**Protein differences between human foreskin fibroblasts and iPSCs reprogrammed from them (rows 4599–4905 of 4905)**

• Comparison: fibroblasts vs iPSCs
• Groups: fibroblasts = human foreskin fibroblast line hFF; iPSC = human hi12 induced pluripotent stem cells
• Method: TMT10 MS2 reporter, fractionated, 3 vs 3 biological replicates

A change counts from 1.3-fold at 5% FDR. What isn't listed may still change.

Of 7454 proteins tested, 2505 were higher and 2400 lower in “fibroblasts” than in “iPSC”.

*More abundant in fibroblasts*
• CAPN5 [O15484]: 1.4×
• PHF20L1 [A8MW92]: 1.4×
• OTUD7B [Q6GQQ9]: 1.4×
• SEC61B [P60468]: 1.4×
• ACP2 [P11117]: 1.4×
• PREPL [Q4J6C6]: 1.4×
• BCAP31 [P51572]: 1.4×
• SLC12A9 [Q9BXP2]: 1.4×
• COX4I1 [P13073]: 1.4×
• AKAP12 [Q02952]: 1.4×
• USP4 [Q13107]: 1.4×
• IFT25 [Q9Y547]: 1.4×
• MYO18A [Q92614]: 1.4×
• RASAL2 [Q9UJF2]: 1.4×
• MTMR9 [Q96QG7]: 1.4×
• MEX3D [Q86XN8]: 1.4×
• ANK2 [Q01484]: 1.4×
• MED13L [Q71F56]: 1.4×
• DENND10/DENND10P1 [Q8TCE6]: 1.4×
• FH [P07954]: 1.4×
• OSBP [P22059]: 1.4×
• COG5 [Q9UP83]: 1.4×
• PMM2 [O15305]: 1.4×
• DVL2 [O14641]: 1.4×
• DNM2 [P50570]: 1.4×
• SOWAHC [Q53LP3]: 1.4×
• DDHD1 [Q8NEL9]: 1.4×
• VPS45 [Q9NRW7]: 1.4×
• PDIA3 [P30101]: 1.4×
• CC2D1A [Q6P1N0]: 1.4×
• USP16 [Q9Y5T5]: 1.4×
• ETFA [P13804]: 1.4×
• MCAM [P43121]: 1.4×
• USP24 [Q9UPU5]: 1.4×
• KPNA3 [O00505]: 1.4×
• ABRAXAS2 [Q15018]: 1.4×
• KDSR [Q06136]: 1.4×
• BLOC1S2 [Q6QNY1]: 1.4×
• YPEL5 [P62699]: 1.4×
• CHMP5 [Q9NZZ3]: 1.4×
• RNF185 [Q96GF1]: 1.4×
• RTN3 [O95197]: 1.4×
• DYNC2I1 [Q8WVS4]: 1.4×
• PTGR2 [Q8N8N7]: 1.4×
• MTX3 [Q5HYI7]: 1.4×
• SH3GL1 [Q99961]: 1.4×
• MLST8 [Q9BVC4]: 1.4×
• WDR73 [Q6P4I2]: 1.4×
• APAF1 [O14727]: 1.4×
• USP5 [P45974]: 1.4×
• VPS25 [Q9BRG1]: 1.4×
• UNC45A [Q9H3U1]: 1.4×
• RBX1 [P62877]: 1.4×
• SLC25A3 [Q00325]: 1.4×
• DNM1L [O00429]: 1.4×
• ITPRIP [Q8IWB1]: 1.4×
• WDR91 [A4D1P6]: 1.4×
• SPTAN1 [Q13813]: 1.4×
• AVEN [Q9NQS1]: 1.4×
• SUMO3 [P55854]: 1.4×
• MGRN1 [O60291]: 1.4×
• TCAF1 [Q9Y4C2]: 1.4×
• ADPGK [Q9BRR6]: 1.4×
• PPP1R13B [Q96KQ4]: 1.4×
• ATL1 [Q8WXF7]: 1.4×
• THOP1 [P52888]: 1.4×
• ATP6V1C1 [P21283]: 1.4×
• TPI1 [P60174]: 1.4×
• GNB1 [P62873]: 1.4×
• NAMPT [P43490]: 1.4×
• PAFAH1B1 [P43034]: 1.4×
• ZNF428 [Q96B54]: 1.4×
• STXBP3 [O00186]: 1.4×
• SLC16A2 [P36021]: 1.4×
• RPS6KB2 [Q9UBS0]: 1.4×
• CCDC71L [Q8N9Z2]: 1.4×
• COASY [Q13057]: 1.4×
• ILVBL [A1L0T0]: 1.4×
• LANCL2 [Q9NS86]: 1.4×
• RPS4Y1 [P22090]: 1.4×
• BET1L [Q9NYM9]: 1.4×
• VPS33B [Q9H267]: 1.4×
• RAB8B [Q92930]: 1.4×
• PPP3CB [P16298]: 1.4×
• LIN37 [Q96GY3]: 1.4×
• HDGF [P51858]: 1.4×
• SAMD1 [Q6SPF0]: 1.4×
• DENR [O43583]: 1.4×
• COPS4 [Q9BT78]: 1.4×
• GNE [Q9Y223]: 1.4×
• AP5Z1 [O43299]: 1.4×
• DR1 [Q01658]: 1.4×
• TIGAR [Q9NQ88]: 1.4×
• HMOX2 [P30519]: 1.4×
• NUMB [P49757]: 1.4×
• PITPNM1 [O00562]: 1.4×
• TUBA1A/TUBA3D/TUBA3C [Q71U36]: 1.4×
• DNPH1 [O43598]: 1.4×
• CCDC167 [Q9P0B6]: 1.4×
• MCTS1/MCTS2 [Q9ULC4]: 1.4×
• RAB9A [P51151]: 1.4×
• RARS2 [Q5T160]: 1.4×
• SLC25A32 [Q9H2D1]: 1.4×
• TLE5 [Q08117]: 1.4×
• FBXO38 [Q6PIJ6]: 1.4×
• PYCR3 [Q53H96]: 1.4×
• BNIP1 [Q12981]: 1.4×
• STRN3 [Q13033]: 1.4×
• NIPSNAP2 [O75323]: 1.4×
• EMD [P50402]: 1.4×
• SNX2 [O60749]: 1.4×
• RICTOR [Q6R327]: 1.4×
• COG3 [Q96JB2]: 1.4×
• PDIA4 [P13667]: 1.4×
• LONP2 [Q86WA8]: 1.4×
• PCBP3 [P57721]: 1.4×
• PRDM2 [Q13029]: 1.4×
• KIF3B [O15066]: 1.4×
• PTS [Q03393]: 1.4×
• LAP3 [P28838]: 1.4×
• DRAP1 [Q14919]: 1.4×
• RHEB [Q15382]: 1.4×
• ATG16L1 [Q676U5]: 1.4×
• DLG5 [Q8TDM6]: 1.4×
• TRAPPC5 [Q8IUR0]: 1.3×
• SRP68 [Q9UHB9]: 1.3×
• ODF2 [Q5BJF6]: 1.3×
• PIGQ [Q9BRB3]: 1.3×
• TPMT [P51580]: 1.3×
• NDUFV1 [P49821]: 1.3×
• NDUFV2 [P19404]: 1.3×
• ATP2A2 [P16615]: 1.3×
• PTPN1 [P18031]: 1.3×
• VPS37C [A5D8V6]: 1.3×
• SPCS2 [Q15005]: 1.3×
• ZFYVE26 [Q68DK2]: 1.3×
• CAMKK1 [Q8N5S9]: 1.3×
• AJUBA [Q96IF1]: 1.3×
• ARPC1A [Q92747]: 1.3×
• PON2 [Q15165]: 1.3×
• UROD [P06132]: 1.3×
• EI24 [O14681]: 1.3×
• CNN3 [Q15417]: 1.3×
• OPA1 [O60313]: 1.3×
• CALM3/CALM2/CALM1 [P0DP25]: 1.3×
• BCAT2 [O15382]: 1.3×
• DTWD1 [Q8N5C7]: 1.3×
• SRP54 [P61011]: 1.3×
• BCS1L [Q9Y276]: 1.3×
• SLC43A1 [O75387]: 1.3×
• MLYCD [O95822]: 1.3×
• SCYL2 [Q6P3W7]: 1.3×
• KTI12 [Q96EK9]: 1.3×
• SPCS3 [P61009]: 1.3×
• SYAP1 [Q96A49]: 1.3×
• CHMP4B [Q9H444]: 1.3×
• GMPPB [Q9Y5P6]: 1.3×
• METTL9 [Q9H1A3]: 1.3×
• WDR81 [Q562E7]: 1.3×
• NUDT1 [P36639]: 1.3×
• RACGAP1 [Q9H0H5]: 1.3×
• PTPA [Q15257]: 1.3×
• CIRBP [Q14011]: 1.3×
• MAP2 [P11137]: 1.3×
• MTIF2 [P46199]: 1.3×
• CGRRF1 [Q99675]: 1.3×
• CBR1 [P16152]: 1.3×
• MRTFB [Q9ULH7]: 1.3×
• FRYL [O94915]: 1.3×
• APPL1 [Q9UKG1]: 1.3×
• SCAMP1 [O15126]: 1.3×
• C14orf119 [Q9NWQ9]: 1.3×
• LYPLAL1 [Q5VWZ2]: 1.3×
• SCFD1 [Q8WVM8]: 1.3×
• ALDH9A1 [P49189]: 1.3×
• HPRT1 [P00492]: 1.3×
• MOGS [Q13724]: 1.3×
• MAP2K2 [P36507]: 1.3×
• RTF2 [Q9BY42]: 1.3×
• FBLN1 [P23142]: 1.3×
• ABHD16A [O95870]: 1.3×
• BCL10 [O95999]: 1.3×
• FNTA [P49354]: 1.3×
• VDAC1 [P21796]: 1.3×
• TAOK2 [Q9UL54]: 1.3×
• BPNT1 [O95861]: 1.3×
• NUMA1 [Q14980]: 1.3×
• CPOX [P36551]: 1.3×
• COG1 [Q8WTW3]: 1.3×
• ZC3H7B [Q9UGR2]: 1.3×
• TMEM30A [Q9NV96]: 1.3×
• TMED3 [Q9Y3Q3]: 1.3×
• ARHGEF7 [Q14155]: 1.3×
• PFDN1 [O60925]: 1.3×
• VKORC1L1 [A0A3B3ISV4]: 1.3×
• MESD [Q14696]: 1.3×
• GLI3 [P10071]: 1.3×
• XPNPEP3 [Q9NQH7]: 1.3×
• DYNC1LI1 [Q9Y6G9]: 1.3×
• VAPB [O95292]: 1.3×
• NDUFB3 [O43676]: 1.3×
• EEF2K [O00418]: 1.3×
• CHUK [O15111]: 1.3×
• SRI [P30626]: 1.3×
• GABARAPL2 [P60520]: 1.3×

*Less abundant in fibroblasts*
• PARG [Q86W56]: 1.3×
• MED23 [Q9ULK4]: 1.3×
• NIP7 [Q9Y221]: 1.3×
• RBMX [P38159]: 1.3×
• THOC6 [Q86W42]: 1.3×
• SREBF1 [P36956]: 1.3×
• PRKAR2B [P31323]: 1.3×
• PCF11 [O94913]: 1.3×
• COQ3 [Q9NZJ6]: 1.3×
• TRAFD1 [O14545]: 1.3×
• HNRNPLL [Q8WVV9]: 1.3×
• NUFIP2 [Q7Z417]: 1.3×
• GFM1 [Q96RP9]: 1.3×
• PHF14 [O94880]: 1.3×
• RPL24 [P83731]: 1.3×
• DHRS11 [Q6UWP2]: 1.3×
• TTC1 [Q99614]: 1.3×
• ATAT1 [Q5SQI0]: 1.3×
• CNPY2 [F8VXJ7]: 1.3×
• DHX16 [O60231]: 1.3×
• BDH2 [Q9BUT1]: 1.3×
• INTS1 [Q8N201]: 1.3×
• SRRM2 [Q9UQ35]: 1.3×
• TRMT61B [Q9BVS5]: 1.3×
• MLLT11 [Q13015]: 1.3×
• ZNF318 [Q5VUA4]: 1.3×
• RLIM [Q9NVW2]: 1.3×
• TARS2 [Q9BW92]: 1.3×
• PTPN2 [P17706]: 1.3×
• SNRPA1 [P09661]: 1.3×
• TRMT6 [Q9UJA5]: 1.3×
• THNSL1 [Q8IYQ7]: 1.3×
• DHX38 [Q92620]: 1.3×
• DDX42 [Q86XP3]: 1.3×
• AHCTF1 [Q8WYP5]: 1.3×
• RPS10 [P46783]: 1.3×
• GTF2F1 [P35269]: 1.3×
• WDR70 [Q9NW82]: 1.3×
• SART3 [Q15020]: 1.3×
• STMN1 [P16949]: 1.3×
• CDK9 [P50750]: 1.3×
• SRSF1 [Q07955]: 1.3×
• VAT1L [Q9HCJ6]: 1.3×
• ARMT1 [Q9H993]: 1.3×
• HSP90AA1 [P07900]: 1.3×
• PIKFYVE [Q9Y2I7]: 1.3×
• SLC4A2 [P04920]: 1.3×
• DIAPH1 [O60610]: 1.3×
• DHODH [Q02127]: 1.3×
• MRTO4 [Q9UKD2]: 1.3×
• BRD8 [Q9H0E9]: 1.3×
• CIP2A [Q8TCG1]: 1.3×
• LRRC42 [Q9Y546]: 1.3×
• CIR1 [Q86X95]: 1.3×
• RNASEH2A [O75792]: 1.3×
• NSMCE2 [Q96MF7]: 1.3×
• CCT6A [P40227]: 1.3×
• NOP56 [O00567]: 1.3×
• PBDC1 [Q9BVG4]: 1.3×
• MED20 [Q9H944]: 1.3×
• DNAJC15 [Q9Y5T4]: 1.3×
• CTU2 [Q2VPK5]: 1.3×
• SCAF4 [O95104]: 1.3×
• TOMM22 [Q9NS69]: 1.3×
• KATNB1 [Q9BVA0]: 1.3×
• URI1 [O94763]: 1.3×
• LLPH [Q9BRT6]: 1.3×
• TAB2 [Q9NYJ8]: 1.3×
• TCF12 [Q99081]: 1.3×
• PHF10 [Q8WUB8]: 1.3×
• DAG1 [Q14118]: 1.3×
• KANSL3 [Q9P2N6]: 1.3×
• KANSL1 [Q7Z3B3]: 1.3×
• CCT8 [P50990]: 1.3×
• PCCA [P05165]: 1.3×
• SUGT1 [Q9Y2Z0]: 1.3×
• PTRHD1 [Q6GMV3]: 1.3×
• RPS19 [P39019]: 1.3×
• HAUS3 [Q68CZ6]: 1.3×
• AGL [P35573]: 1.3×
• DHX29 [Q7Z478]: 1.3×
• MIS12 [Q9H081]: 1.3×
• AAR2 [Q9Y312]: 1.3×
• KARS1 [Q15046]: 1.3×
• TJP1 [Q07157]: 1.3×
• LRRC40 [Q9H9A6]: 1.3×
• CAPRIN1 [Q14444]: 1.3×
• MTX1 [Q13505]: 1.3×
• GPATCH8 [Q9UKJ3]: 1.3×
• MRPS18A [Q9NVS2]: 1.3×
• ACOT7 [O00154]: 1.3×
• FKBPL [Q9UIM3]: 1.3×
• CHCHD3 [Q9NX63]: 1.3×
• NEDD4L [Q96PU5]: 1.3×
• RPL10A [P62906]: 1.3×
• RPS4X [P62701]: 1.3×
• SRPK2 [P78362]: 1.3×
• UBA52 [P62987]: 1.3×
• RPL12 [P30050]: 1.3×
• SNU13 [P55769]: 1.3×
• NUCKS1 [Q9H1E3]: 1.3×
• THRAP3 [Q9Y2W1]: 1.3×